# DnaJ homolog subfamily A member 3, mitochondrial (DNAJA3), Homo sapiens (entries 1 to 260 of 782)

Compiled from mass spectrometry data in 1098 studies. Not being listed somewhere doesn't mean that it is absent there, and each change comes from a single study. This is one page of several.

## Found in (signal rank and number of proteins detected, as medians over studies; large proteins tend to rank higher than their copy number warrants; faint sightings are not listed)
- Flp-In T-REx 293 cells	#530 of 8300 (1 study)
- HSC-6 cells	#360 of 3200 (1 study)
- SW1463 cells	#730 of 8600 (1 study)
- occipital artery	#570 of 4200 (1 study)
- PEO1 cells	#700 of 6300 (1 study)
- prostate tumor orthograft (Homo sapiens with Mus musculus)	#490 of 3000 (1 study)
- lymphoma cell lines	#910 of 9100 (1 study)
- NCI-H660 cells	#940 of 9500 (1 study)
- germinal vesicle oocytes	#780 of 6000 (1 study)
- 2-cell embryo	#820 of 6100 (1 study)
- Huh7 cells (Homo sapiens with MERS coronavirus)	#880 of 6900 (1 study)
- SK-MEL-2 cells	#890 of 6600 (1 study)
- KMS-34 cells	#760 of 4700 (1 study)
- D283 Med cells	#1100 of 9600 (1 study)
- BT12 cells	#540 of 2400 (1 study)
- entorhinal cortex	#820 of 4800 (1 study)
- prostate cancer cells	#1100 of 8400 (2 studies, 740 to 1400)
- SU.86.86 cells	#1100 of 7900 (1 study)
- H441 cells	#1000 of 7600 (3 studies, 690 to 1400)
- CaOV3 cells	#860 of 5000 (1 study)
- cervical squamous cell carcinoma cells	#960 of 6300 (1 study)
- LNCaP cells	#860 of 5000 (8 studies, middle half 820 to 1200)
- HEK293A cells	#810 of 4400 (1 study)
- JHOC-5 cells	#1000 of 6900 (2 studies, 980 to 1100)
- proximal tubular epithelial cells	#1000 of 6400 (1 study)
- Huh7 cells (Homo sapiens with SARS coronavirus)	#1000 of 6500 (1 study)
- RC-K8 cells	#1100 of 7800 (1 study)
- blastocyst	#980 of 5800 (1 study)
- kidney tubulointerstitium	#1100 of 6800 (1 study)
- intestinal organoid monolayers (Homo sapiens with microbial community)	#1000 of 6300 (1 study)
- A2780 cells	#1000 of 6100 (4 studies, 760 to 1200)
- KURAMOCHI cells	#950 of 5100 (1 study)
- CD4+ T cells	#1200 of 7700 (2 studies, 670 to 1700)
- BE(2)-C cells	#1000 of 5400 (2 studies, 850 to 1100)
- KM12C cells	#1100 of 6800 (1 study)
- RPMI-8226 cells	#960 of 4900 (3 studies, 590 to 1500)
- NUGC-4 cells	#670 of 2300 (1 study)
- bronchoalveolar lavage fluid	#950 of 4600 (1 study)
- adrenal gland	#1100 of 6300 (3 studies, 970 to 1700)
- liver metastasis	#1200 of 7000 (1 study)
- HBLAK cells	#700 of 2400 (1 study)
- prefrontal cortex	#1300 of 8500 (1 study)
- interventricular septum	#1100 of 5400 (1 study)
- OV231 cells	#1200 of 7200 (1 study)
- left ventricle	#1000 of 5000 (5 studies, 780 to 3200)
- KM12SM cells	#1200 of 6700 (1 study)
- temporal artery	#950 of 4200 (1 study)
- NCI-H23 cells	#1100 of 6100 (2 studies, 800 to 1500)
- Calu-3 cells	#1300 of 7400 (2 studies, 890 to 1700)
- OVSAHO cells	#1000 of 5000 (1 study)
- KYSE-270 cells	#1300 of 8300 (1 study)
- Purkinje cells	#870 of 3400 (1 study)
- primary hepatocytes	#1100 of 5400 (2 studies)
- SCC-25 cells	#880 of 3300 (1 study)
- pancreatic cancer cells	#1200 of 6300 (3 studies, 850 to 3300)
- LS180 cells	#1600 of 11000 (1 study)
- heart	#920 of 3500 (4 studies, 690 to 1400)
- KM12 cells	#1200 of 5500 (2 studies, 410 to 1900)
- substantia nigra	#1100 of 5000 (2 studies, 740 to 1500)
- RH36 cells	#1000 of 4300 (1 study)
- Merkel cell carcinoma xenograft tumor (Homo sapiens with Mus musculus)	#1700 of 11000 (1 study)
- CD8+ CAR-T cells	#1300 of 6400 (1 study)
- skin tumor	#1300 of 6500 (1 study)
- BT-20 cells	#1300 of 6000 (2 studies, 970 to 1500)
- perirhinal cortex	#1100 of 4900 (1 study)
- left ventricle myocardium	#870 of 2800 (1 study)
- Huh7 cells	#1400 of 7200 (11 studies, middle half 1100 to 1600)
- colon cancer cells	#1300 of 6100 (1 study)
- OVCAR-3 cells	#1600 of 8700 (2 studies, 1200 to 1900)
- HEK293 Flp-In cells	#1500 of 8400 (1 study)
- MM.1S cells	#1300 of 5600 (8 studies, middle half 1000 to 1800)
- NIH:OVCAR-3 cells	#1200 of 4900 (1 study)
- RMG-1 cells	#850 of 2500 (1 study)
- oocytes	#740 of 1900 (1 study)
- PSN1 cells	#1600 of 8900 (1 study)
- ES-2 cells	#1200 of 4800 (1 study)
- LS1034 cells	#1500 of 7900 (1 study)
- HL-60 cells	#1200 of 5300 (5 studies, 1100 to 3000)
- IGROV1 cells	#1200 of 5200 (1 study)
- HMC3 cells	#1600 of 8100 (2 studies, 1400 to 1700)
- RD cells	#1500 of 7700 (2 studies, 1300 to 1800)
- 1321N1 cells	#1800 of 11000 (1 study)
- H1299 cells	#1500 of 7300 (3 studies, 900 to 3900)
- 22Rv1 cells	#1300 of 5100 (8 studies, middle half 780 to 1700)
- sensorimotor cortex	#1000 of 3200 (1 study)
- LPS141 cells	#1400 of 6600 (1 study)
- MOLM-13 cells	#1400 of 5800 (3 studies, 1000 to 1800)
- SD-1 cells	#1300 of 5700 (1 study)
- cultured cancer cells	#1600 of 8300 (1 study)
- HAP1 cells	#1500 of 7000 (12 studies, middle half 1200 to 1600)
- U-87 MG cells	#1600 of 7900 (2 studies, 1500 to 1600)
- gastric cancer cell lines	#1500 of 7500 (1 study)
- liver spheroids	#1100 of 3700 (2 studies, 870 to 1300)
- K562 cells	#1400 of 5900 (24 studies, middle half 1000 to 1900)
- TT cells	#1600 of 8100 (1 study)
- A549-ACE2 cells	#1400 of 5700 (3 studies, 1300 to 1900)
- chronic lymphocytic leukemia cells	#1200 of 4000 (2 studies, 780 to 1500)
- HepG2 cells	#1400 of 6000 (20 studies, middle half 1000 to 1600)
- OPM-2 cells	#1600 of 8100 (1 study)
- T-REx-293 cells	#1500 of 7100 (2 studies, 1200 to 1900)
- OMM2.3 cells	#1100 of 3300 (1 study)
- middle temporal gyrus	#1100 of 3200 (1 study)
- RT-112 cells	#940 of 2600 (1 study)
- MEG-01 cells	#1600 of 7300 (2 studies, 1100 to 2100)
- osteosarcoma cells	#1600 of 7100 (1 study)
- brainstem	#1200 of 4000 (1 study)
- EA.hy926 cells	#1700 of 7900 (2 studies, 1400 to 1900)
- MD55A3 cells	#1600 of 7700 (1 study)
- SK-MEL-28 cells	#1600 of 7000 (2 studies, 1400 to 1700)
- OE33 cells	#1300 of 4600 (2 studies, 1100 to 1500)
- THP-1 cells (Homo sapiens with Semliki Forest virus)	#1300 of 4900 (1 study)
- HEK293 cells	#1500 of 6100 (43 studies, middle half 1200 to 1800)
- NT2 cells	#1500 of 6100 (2 studies)
- 451Lu cells	#1200 of 4000 (1 study)
- AML blasts	#1500 of 5800 (2 studies, 850 to 2100)
- N/TERT-1 keratinocytes	#1600 of 6900 (1 study)
- pluripotent stem cells	#1500 of 5600 (1 study)
- trophectoderm-like cells	#1800 of 8600 (1 study)
- acute myeloid leukemia cells	#1300 of 4300 (1 study)
- HFFF2 cells (Homo sapiens with Human betaherpesvirus 5)	#1600 of 6800 (1 study)
- prostate cancer organoids	#1600 of 7100 (1 study)
- A549-ACE2 cells (Homo sapiens with Severe acute respiratory syndrome-related coronavirus)	#1500 of 5700 (1 study)
- patient-derived tumoroids	#1600 of 6600 (1 study)
- A549-ACE2 cells (Homo sapiens with Severe acute respiratory syndrome coronavirus 2)	#1500 of 5700 (3 studies, 1300 to 2000)
- SF188 cells	#1000 of 2800 (1 study)
- UPMM3 cells	#1100 of 3200 (1 study)
- LUHMES cells	#1400 of 4700 (2 studies, 910 to 1800)
- SaOS-2 cells	#1400 of 5400 (2 studies, 350 to 2500)
- HCT-15 cells	#1500 of 5900 (2 studies, 1200 to 1800)
- iPSC-derived cardioids	#1300 of 4600 (1 study)
- MM6 cells	#1500 of 5900 (1 study)
- LP-1 cells	#1800 of 8100 (1 study)
- HT-29 cells	#1700 of 7100 (6 studies, 460 to 2100)
- heart left ventricle	#1100 of 3100 (5 studies, 680 to 1500)
- ME-1 cells	#1500 of 5800 (1 study)
- HD-MB03 cells	#1300 of 4300 (2 studies, 1300 to 1400)
- PL-21 cells	#1500 of 5700 (1 study)
- A375R cells	#1500 of 5600 (1 study)
- iPSC-derived neurons	#1600 of 6800 (6 studies, 1200 to 3300)
- SW1990 cells	#1700 of 7000 (1 study)
- retinal pigment epithelium	#1700 of 7100 (1 study)
- myocardium	#1100 of 2800 (1 study)
- VL-17A cells	#1600 of 6100 (1 study)
- MKL-1 cells (Homo sapiens with Merkel cell polyomavirus)	#1300 of 3900 (1 study)
- CA1 region of hippocampus	#1500 of 5300 (1 study)
- hepatocytes	#1200 of 3500 (7 studies, 760 to 1600)
- motor cortex	#1100 of 3000 (1 study)
- LS174T cells	#1400 of 4700 (2 studies, 870 to 1900)
- right atrial appendage	#1300 of 3900 (1 study)
- induced pluripotent stem cells	#1800 of 7500 (16 studies, middle half 1700 to 2100)
- OECM-1 cells	#1700 of 6700 (1 study)
- right atrium	#1500 of 5200 (2 studies, 1300 to 1600)
- Jurkat cells	#1600 of 6200 (17 studies, middle half 1300 to 2100)
- iPSC-derived cardiomyocytes	#1600 of 6200 (5 studies, 1200 to 3500)
- NCI-H929 cells	#1900 of 8500 (1 study)
- granulosa cells	#1300 of 4000 (4 studies, 1100 to 1400)
- SET-2 cells	#1600 of 5900 (1 study)
- VM-Cub-1 cells	#1000 of 2400 (1 study)
- temporal cortex	#1400 of 4800 (2 studies, 1200 to 1700)
- RKO cells	#1500 of 5200 (9 studies, middle half 1400 to 1700)
- neural stem cells	#1900 of 8400 (2 studies, 1600 to 2200)
- AML cells	#1600 of 5800 (4 studies, 1500 to 1700)
- myospheres	#1000 of 2500 (1 study)
- urothelial tumor cells	#1300 of 3700 (1 study)
- dentate gyrus	#1500 of 4900 (1 study)
- MCF7 cells	#1400 of 4700 (29 studies, middle half 1100 to 2100)
- CHLA-266 cells	#1100 of 2700 (1 study)
- A549 cells (Homo sapiens with Influenza A virus)	#1800 of 7100 (4 studies, 1300 to 2100)
- DU145 cells	#1700 of 6200 (2 studies, 1300 to 2100)
- PLB-985 cells	#1600 of 5900 (1 study)
- NCI-H2030 cells	#1600 of 5600 (2 studies, 1200 to 2000)
- kidney	#1300 of 3900 (5 studies, 760 to 3000)
- metastatic pancreatic ductal adenocarcinoma tumor	#1800 of 7000 (1 study)
- urothelial tumoroids	#1300 of 3800 (1 study)
- QH cells	#1300 of 3500 (1 study)
- WM239A cells	#1800 of 7200 (1 study)
- SW480 cells	#1800 of 6900 (7 studies, 910 to 2600)
- Ramos cells	#1600 of 5500 (4 studies, 1400 to 2300)
- placenta barrier model	#1800 of 7000 (1 study)
- KG-1a cells	#1700 of 6000 (1 study)
- MV4-11 cells	#1800 of 6700 (5 studies, 1500 to 2400)
- HCT116 cells	#1600 of 5400 (32 studies, middle half 1300 to 1900)
- T47D cells	#1300 of 3800 (7 studies, 660 to 3000)
- SCC13 cells	#1400 of 4400 (1 study)
- HEK293T cells	#1600 of 5500 (41 studies, middle half 1200 to 2200)
- MelJuSo cells	#1500 of 5000 (2 studies, 1500 to 1600)
- GAMG cells	#1800 of 7000 (2 studies, 1500 to 2200)
- A549 cells	#1700 of 6300 (26 studies, middle half 1500 to 2100)
- CD8+ T cells	#1200 of 2900 (1 study)
- pericytes	#1800 of 6500 (1 study)
- rectal cancer	#1400 of 4000 (1 study)
- adrenal medulla	#1100 of 2400 (1 study)
- Huh1 cells	#1700 of 5900 (2 studies, 1500 to 1900)
- KG-1 cells	#1700 of 6000 (1 study)
- PL45 cells	#1100 of 2500 (1 study)
- SW620 cells	#1800 of 6500 (5 studies, 1300 to 2300)
- RD cells (Homo sapiens with Enterovirus A71)	#1100 of 2600 (1 study)
- AsPC-1 cells	#1400 of 4000 (3 studies, 1100 to 1500)
- A375 cells	#1700 of 6000 (13 studies, middle half 1400 to 1800)
- HepAD38 cells	#1500 of 4400 (1 study)
- A549 cells (Homo sapiens with Human adenovirus C serotype 5)	#1700 of 5600 (1 study)
- left atrium	#1600 of 5300 (1 study)
- LM3 cells	#1600 of 5300 (1 study)
- colorectal adenoma	#1600 of 5200 (2 studies, 1300 to 2000)
- T24 cells	#1700 of 5700 (3 studies, 1500 to 2500)
- HEK293T cells (Homo sapiens with Severe acute respiratory syndrome coronavirus 2)	#1600 of 5200 (1 study)
- T cells	#1500 of 4200 (4 studies, 1300 to 2200)
- intrahepatic cholangiocarcinoma cell lines	#1200 of 2700 (1 study)
- Mono-Mac-6 cells	#1800 of 6000 (1 study)
- ABC-1 cells	#1300 of 3300 (1 study)
- PC-3 cells	#1700 of 5800 (10 studies, middle half 1400 to 2000)
- UPMM2 cells	#1200 of 3000 (1 study)
- HEL cells	#1700 of 5500 (1 study)
- Calu-3 cells (Homo sapiens with Severe acute respiratory syndrome coronavirus 2)	#2000 of 7400 (3 studies, 910 to 2100)
- AC16 cells	#1800 of 6500 (2 studies, 1400 to 2300)
- PC-3 and PC-3M cells	#1200 of 2600 (1 study)
- skeletal muscle	#1200 of 2800 (10 studies, middle half 820 to 1300)
- iPSC-derived astrocytes	#1900 of 6800 (4 studies, 930 to 2300)
- MKN45 cells	#1100 of 2400 (1 study)
- cardiac microtissue	#1300 of 3300 (1 study)
- HUVEC-CS cells	#1800 of 5900 (1 study)
- NCH82 cells	#1200 of 2600 (1 study)
- sperm	#1600 of 5000 (5 studies, 730 to 3300)
- bone marrow mesenchymal stem cells	#1900 of 7100 (1 study)
- cerebral cortex	#1700 of 5500 (5 studies, 1400 to 3000)
- glioma stem cells	#1900 of 7000 (3 studies, 1600 to 4300)
- iPSC-derived cardiomyocyte differentiation culture	#1500 of 4400 (1 study)
- MCF10A cells	#1600 of 4900 (8 studies, middle half 1400 to 1900)
- kidney tubules	#1600 of 5000 (1 study)
- glioblastoma cells	#1900 of 6400 (5 studies, 960 to 2300)
- LN-229 cells	#1200 of 2900 (1 study)
- SeAx cells	#1400 of 3500 (1 study)
- 143B cells	#1600 of 4500 (1 study)
- iPSC-derived microglia	#1900 of 6700 (2 studies, 1300 to 2500)
- left atrial appendage	#1100 of 2200 (1 study)
- SKM-1 cells	#1800 of 6000 (1 study)
- giant cell tumor of bone cells	#2000 of 7000 (1 study)
- EOL-1 cells	#1800 of 5900 (1 study)
- brain	#1600 of 4900 (4 studies, 1400 to 2600)
- BeWo b30 cells	#1500 of 4000 (1 study)
- WPMY-1 cells	#1300 of 3100 (1 study)
- Flp-In 293 cells	#2100 of 7700 (1 study)
- fibroblasts (Homo sapiens with human cytomegalovirus)	#1900 of 6600 (1 study)
- SIG-M5 cells	#1800 of 5800 (1 study)
- leukemic stem/progenitor cells	#2100 of 7800 (1 study)
- pericytes (Homo sapiens with Severe acute respiratory syndrome coronavirus 2)	#1900 of 6500 (1 study)
- THP-1 cells	#1600 of 4600 (18 studies, middle half 1400 to 1900)
- SK-OV-3 cells	#1600 of 4400 (4 studies, 1400 to 2100)
- OCI-AML2 cells	#1900 of 6100 (1 study)
- pericytes (Homo sapiens with Human immunodeficiency virus 1 with Severe acute respiratory syndrome coronavirus 2)	#1900 of 6500 (1 study)
- RPE1 cells	#1600 of 4600 (3 studies, 1100 to 1900)
- UMRC-2 cells	#1200 of 2400 (1 study)
- HSMM-C3 cells	#1500 of 4100 (1 study)
- ML-2 cells	#1800 of 5800 (1 study)
- AMO-1 cells	#1500 of 3900 (2 studies, 1400 to 1600)
- 293T cells	#1800 of 5400 (2 studies, 1400 to 2100)
- mobilized peripheral blood CD34+ cells	#2200 of 8300 (1 study)
- cancer cell lines	#2000 of 6900 (2 studies)
- HMy2.C1R cells	#2100 of 7700 (1 study)
- Panc-1 cells	#2000 of 6600 (5 studies, 1300 to 2400)